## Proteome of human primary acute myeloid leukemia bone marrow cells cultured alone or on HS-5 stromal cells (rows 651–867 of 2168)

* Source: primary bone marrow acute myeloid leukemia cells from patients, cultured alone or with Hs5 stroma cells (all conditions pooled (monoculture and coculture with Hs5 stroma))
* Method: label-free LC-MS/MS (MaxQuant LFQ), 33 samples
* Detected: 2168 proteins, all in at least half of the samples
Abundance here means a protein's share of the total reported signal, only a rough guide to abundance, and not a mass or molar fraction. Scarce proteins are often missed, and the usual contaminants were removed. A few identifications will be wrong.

* RANBP1 | 0.023%, detected in 32 of 33
* STOML2 | 0.023%, detected in 31 of 33
* NUP210 | 0.023%, detected in 30 of 33
* ERO1A | 0.023%, detected in 32 of 33
* ANXA3 | 0.023%, detected in 22 of 33
* COMT | 0.023%, detected in 32 of 33
* COX6C | 0.023%, detected in 25 of 33
* IQGAP2 | 0.023%, detected in 28 of 33
* RPS23 | 0.023%, detected in 32 of 33
* RBM39 | 0.023%, detected in 31 of 33
* ARHGEF2 | 0.023%
* H1-10 | 0.023%, detected in 31 of 33
* USO1 | 0.023%
* RTRAF | 0.023%, detected in 31 of 33
* DDX46 | 0.023%, detected in 32 of 33
* SERPINH1 | 0.023%, detected in 30 of 33
* SORD | 0.023%, detected in 31 of 33
* IGF2BP2 | 0.023%, detected in 27 of 33
* RPL17 | 0.023%
* PGM1 | 0.023%
* FEN1 | 0.023%
* PDHB | 0.023%, detected in 32 of 33
* HNRNPDL | 0.022%, detected in 30 of 33
* CAD | 0.022%
* HEXB | 0.022%, detected in 32 of 33
* H3C1 | 0.022%, detected in 21 of 33
* RAD50 | 0.022%, detected in 31 of 33
* TWF2 | 0.022%
* ETHE1 | 0.022%, detected in 31 of 33
* CTSZ | 0.022%, detected in 27 of 33
* ABRACL | 0.022%, detected in 32 of 33
* UBA2 | 0.022%, detected in 31 of 33
* FAH | 0.022%, detected in 32 of 33
* DCTN1 | 0.022%
* CPT1A | 0.022%, detected in 32 of 33
* AKR1B1 | 0.022%, detected in 31 of 33
* SUCLA2 | 0.022%, detected in 32 of 33
* LRRFIP1 | 0.022%, detected in 32 of 33
* PSMB8 | 0.021%, detected in 31 of 33
* HCFC1 | 0.021%
* EIF3D | 0.021%
* NCF2 | 0.021%, detected in 21 of 33
* ELOB | 0.021%, detected in 31 of 33
* EIF3E | 0.021%
* AK3 | 0.021%, detected in 32 of 33
* SRSF9 | 0.021%, detected in 32 of 33
* LSM8 | 0.021%, detected in 31 of 33
* TCERG1 | 0.021%, detected in 32 of 33
* TOR1AIP1 | 0.021%
* PAFAH1B1 | 0.021%
* CORO7 | 0.021%
* LSM6 | 0.021%, detected in 31 of 33
* HLA-DRA | 0.021%, detected in 18 of 33
* DOCK2 | 0.021%, detected in 31 of 33
* RAB3GAP1 | 0.021%, detected in 28 of 33
* MYO1F | 0.021%, detected in 32 of 33
* AIFM1 | 0.021%, detected in 32 of 33
* PPP1CA | 0.021%
* SAE1 | 0.02%, detected in 31 of 33
* LARS1 | 0.02%
* MTPN | 0.02%
* ARHGAP45 | 0.02%, detected in 32 of 33
* QARS1 | 0.02%
* GNS | 0.02%
* RNASET2 | 0.02%, detected in 32 of 33
* NSFL1C | 0.02%, detected in 32 of 33
* NUTF2 | 0.02%, detected in 25 of 33
* UPF1 | 0.02%
* SUB1 | 0.02%, detected in 30 of 33
* AHSA1 | 0.02%
* SRP14 | 0.02%, detected in 31 of 33
* IST1 | 0.02%, detected in 31 of 33
* TMA7 | 0.02%, detected in 31 of 33
* ACAD9 | 0.02%, detected in 24 of 33
* ERLIN2 | 0.02%, detected in 30 of 33
* TCEA1 | 0.02%
* SNRPA1 | 0.019%, detected in 32 of 33
* ATP5ME | 0.019%, detected in 30 of 33
* ACAT2 | 0.019%, detected in 30 of 33
* ELMO1 | 0.019%, detected in 31 of 33
* CSNK2B | 0.019%, detected in 32 of 33
* RPL37A | 0.019%, detected in 27 of 33
* RPL35A | 0.019%, detected in 32 of 33
* CHCHD3 | 0.019%, detected in 31 of 33
* DIABLO | 0.019%, detected in 28 of 33
* SUN2 | 0.019%, detected in 25 of 33
* RPL21 | 0.019%, detected in 24 of 33
* TBCB | 0.019%, detected in 31 of 33
* COLGALT1 | 0.019%, detected in 29 of 33
* EIF3J | 0.019%, detected in 32 of 33
* CTSS | 0.019%
* RPLP1 | 0.019%, detected in 26 of 33
* GLRX | 0.019%
* UQCRB | 0.019%, detected in 32 of 33
* VARS1 | 0.019%
* RECQL | 0.019%, detected in 32 of 33
* DNAJA2 | 0.019%
* USP7 | 0.019%
* S100A10 | 0.019%, detected in 25 of 33
* CBR1 | 0.019%, detected in 29 of 33
* RPL38 | 0.018%, detected in 30 of 33
* H1-4 | 0.018%, detected in 23 of 33
* DUSP3 | 0.018%, detected in 31 of 33
* WAS | 0.018%, detected in 32 of 33
* CORO1C | 0.018%
* HNRNPH2 | 0.018%
* OXCT1 | 0.018%, detected in 31 of 33
* PNN | 0.018%, detected in 32 of 33
* EIF4A2 | 0.018%, detected in 29 of 33
* CA2 | 0.018%, detected in 22 of 33
* PCNP | 0.018%, detected in 31 of 33
* ABHD10 | 0.018%, detected in 31 of 33
* FLII | 0.018%
* SNX3 | 0.018%, detected in 30 of 33
* MANF | 0.018%, detected in 31 of 33
* CORO1B | 0.018%, detected in 30 of 33
* ACTL6A | 0.018%
* DNAJC8 | 0.018%, detected in 30 of 33
* RPA3 | 0.018%, detected in 32 of 33
* FTL | 0.018%, detected in 31 of 33
* PSMD3 | 0.018%
* PSMD7 | 0.018%, detected in 32 of 33
* ATP5MG | 0.018%, detected in 31 of 33
* MAT2B | 0.018%
* CPNE3 | 0.018%, detected in 31 of 33
* TMED7 | 0.018%, detected in 32 of 33
* PFDN2 | 0.018%, detected in 30 of 33
* EIF3H | 0.018%, detected in 30 of 33
* IARS1 | 0.018%
* ATP5PF | 0.018%, detected in 32 of 33
* ARHGAP4 | 0.018%, detected in 32 of 33
* LSP1 | 0.018%, detected in 24 of 33
* LONP1 | 0.018%
* DCXR | 0.018%, detected in 31 of 33
* STXBP2 | 0.018%, detected in 32 of 33
* ABCE1 | 0.018%, detected in 32 of 33
* SLC25A3 | 0.018%, detected in 31 of 33
* PPIF | 0.018%
* SRM | 0.018%, detected in 32 of 33
* PDCD6 | 0.018%
* SLIRP | 0.018%, detected in 30 of 33
* EIF4G1 | 0.017%
* SUGT1 | 0.017%, detected in 32 of 33
* ITGAM | 0.017%, detected in 25 of 33
* TSN | 0.017%
* HDLBP | 0.017%, detected in 31 of 33
* SMARCC2 | 0.017%
* SKP1 | 0.017%, detected in 27 of 33
* EHD1 | 0.017%, detected in 32 of 33
* DNAJA1 | 0.017%
* PACSIN2 | 0.017%
* CSK | 0.017%
* EIF2S2 | 0.017%, detected in 32 of 33
* ALDH2 | 0.017%, detected in 27 of 33
* PSMD6 | 0.017%, detected in 32 of 33
* FMNL1 | 0.017%, detected in 31 of 33
* ERAP1 | 0.017%, detected in 31 of 33
* LYPLA1 | 0.016%, detected in 31 of 33
* PPM1F | 0.016%, detected in 31 of 33
* BPI | 0.016%, detected in 25 of 33
* PAFAH1B3 | 0.016%, detected in 30 of 33
* UBE2M | 0.016%
* CPPED1 | 0.016%, detected in 30 of 33
* SLC25A24 | 0.016%, detected in 32 of 33
* SMU1 | 0.016%, detected in 32 of 33
* PRCP | 0.016%, detected in 29 of 33
* PFAS | 0.016%, detected in 31 of 33
* ACP1 | 0.016%, detected in 30 of 33
* NANS | 0.016%
* PPP1CB | 0.016%
* PAFAH1B2 | 0.016%, detected in 28 of 33
* HEXA | 0.016%
* PRKAR1A | 0.016%, detected in 31 of 33
* EEA1 | 0.016%, detected in 32 of 33
* SEPTIN6 | 0.016%, detected in 29 of 33
* SSR1 | 0.016%, detected in 30 of 33
* LRRC47 | 0.016%
* PLCG2 | 0.016%, detected in 32 of 33
* DCPS | 0.016%, detected in 30 of 33
* NAP1L4 | 0.016%, detected in 30 of 33
* RCN1 | 0.016%, detected in 27 of 33
* TMOD3 | 0.016%, detected in 32 of 33
* LGALS9 | 0.015%, detected in 29 of 33
* PSMD14 | 0.015%, detected in 29 of 33
* DCK | 0.015%, detected in 31 of 33
* PSMD8 | 0.015%, detected in 30 of 33
* DDX21 | 0.015%
* MAP4 | 0.015%, detected in 31 of 33
* SNRPG/SNRPGP15 | 0.015%, detected in 27 of 33
* USP14 | 0.015%, detected in 32 of 33
* LTA4H | 0.015%, detected in 27 of 33
* PDCD5 | 0.015%, detected in 29 of 33
* ADK | 0.015%, detected in 31 of 33
* KIF5B | 0.015%
* HMGCL | 0.015%
* NIT2 | 0.015%
* EIF3G | 0.015%, detected in 31 of 33
* DPP3 | 0.015%, detected in 29 of 33
* ALDOC | 0.015%, detected in 30 of 33
* TRAP1 | 0.015%, detected in 29 of 33
* RHOG | 0.015%, detected in 30 of 33
* CYRIB | 0.015%, detected in 30 of 33
* RPL36 | 0.015%, detected in 25 of 33
* OGDH | 0.015%
* PPP2CA/PPP2CB | 0.015%
* FUBP3 | 0.015%, detected in 31 of 33
* NAP1L1 | 0.015%, detected in 30 of 33
* SNX6 | 0.015%, detected in 32 of 33
* CHD4 | 0.015%
* ATP6V1G1 | 0.015%
* PRKCD | 0.015%, detected in 31 of 33
* PSMD12 | 0.015%
* NDUFS3 | 0.015%, detected in 32 of 33
* CHMP4B | 0.015%
* PSMD4 | 0.015%, detected in 26 of 33
* TTLL12 | 0.015%, detected in 32 of 33
* HINT2 | 0.015%, detected in 29 of 33